# Pym, Partner of Y14 and mago in Drosophila melanogaster

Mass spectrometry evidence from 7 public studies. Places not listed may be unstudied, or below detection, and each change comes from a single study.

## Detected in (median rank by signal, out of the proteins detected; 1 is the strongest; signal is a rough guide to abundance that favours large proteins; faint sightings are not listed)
- embryo; #830 of 1600 (1 study)
- larva; #2200 of 5000 (1 study)
- prepupa; #3300 of 6900 (1 study)
- whole body; #3000 of 5100 (2 studies, 2200 to 3700)
- S2R+ cells; #2700 of 4200 (1 study)
- testis; #3300 of 5700 (1 study)

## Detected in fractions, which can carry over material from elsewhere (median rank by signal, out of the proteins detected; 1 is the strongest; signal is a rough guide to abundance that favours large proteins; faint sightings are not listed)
- L2-4 cells, chromatin; #410 of 3400 (1 study)